== Tc00.1047053503833.40 (Small ribosomal subunit protein uS5) in Trypanosoma cruzi ==

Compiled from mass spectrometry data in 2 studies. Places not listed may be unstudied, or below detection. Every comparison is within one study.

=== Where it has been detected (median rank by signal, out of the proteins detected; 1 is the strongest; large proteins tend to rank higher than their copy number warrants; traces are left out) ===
* amastigotes — #120 of 4700 (1 study)
* epimastigotes — #210 of 7500 (1 study)
* cultured cells — #220 of 1900 (1 study)
* trypomastigotes — #340 of 3400 (1 study)
* cultured cells — #260 of 1900 (1 study)